== psuG (Pseudouridine-5-phosphate glycosidase), Rhizobium favelukesii [W6RGU9] ==

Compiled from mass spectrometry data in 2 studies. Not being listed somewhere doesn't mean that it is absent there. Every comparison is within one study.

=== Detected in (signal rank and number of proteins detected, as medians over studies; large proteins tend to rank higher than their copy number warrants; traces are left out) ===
cultured cells  rank 1100 of 3300 (1 study)

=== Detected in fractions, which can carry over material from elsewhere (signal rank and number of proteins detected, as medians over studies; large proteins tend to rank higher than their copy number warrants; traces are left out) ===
cultured cells, membranes  rank 420 of 2800 (1 study)
cultured cells, cytosol  rank 370 of 1800 (1 study)